## Semi-polar metabolites in white adipose tissue of sham-operated mice (LC-MS, positive mode)

White adipose tissue was taken from mice 24 hours after a sham abdominal operation, the control for the cecal ligation and puncture sepsis model. The animals received fluids, an antibiotic and water by gavage, and were perfused with cold saline before harvest. The tissue was extracted with methanol and water and passed through a phospholipid-removal step, so the profile covers small polar and semi-polar metabolites rather than the fat stored in the tissue.

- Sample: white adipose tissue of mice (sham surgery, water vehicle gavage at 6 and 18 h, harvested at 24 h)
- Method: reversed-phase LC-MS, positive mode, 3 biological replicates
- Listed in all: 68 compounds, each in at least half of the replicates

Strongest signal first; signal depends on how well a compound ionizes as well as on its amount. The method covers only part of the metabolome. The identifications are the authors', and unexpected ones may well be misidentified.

- Carnitine
- Choline
- Betaine
- Phosphocholine
- Creatine
- Nicotinamide
- Hypoxanthine
- Spermine
- CAR 2:0
- Proline
- Deoxyadenosine
- Taurine
- Glutathione
- Pantothenic acid
- Cytosine
- Histidine
- Adenosine
- Ergothioneine
- CAR 3:0
- Leucine
- Cytidine
- Valylphenylalanine
- Arginine
- Indole-3-acrylic acid
- Glucose 6-phosphate
- CAR 4:0
- Isovalerylcarnitine or 2-Methylbutyroylcarnitine
- Alanine
- Tyrosine
- Isoleucine
- N-Acetylglucosamine
- Methionine
- Xanthosine
- 6-Methylnicotinamide
- Tryptophan
- Pentose
- N-Acetylmannosamine
- Pyroglutamic acid
- Trigonelline
- Lysine
- Thiamine
- Threonine or Homoserine
- Trimethylamine N-oxide
- Asparagine
- Guanosine
- Glucosamine or Galactosamine
- Thymidine
- Hypotaurine
- 4-Guanidinobutyric acid
- 1-Methyladenosine
- 3-Methylhistidine
- Homoarginine
- Deoxycytidine
- UDP-N-acetylglucosamine
- Anserine
- Cystine
- Urocanic acid
- Prolylleucine
- Ornithine
- N1-Methyl-2-pyridone-5-carboxamide
- Citrulline
- N-Acetylmethionine
- N-Acetylornithine
- Carnosine
- Pipecolic acid
- N8-Acetylspermidine
- Methionine sulfoxide
- Nicotinic acid

Carnitine and short-chain acylcarnitines such as acetylcarnitine rank high, consistent with the fatty acid shuttling that adipocytes carry out. Choline, betaine and phosphocholine are also prominent, reflecting choline and methyl-group metabolism. Perfusion lowers, but may not fully remove, blood-derived metabolites.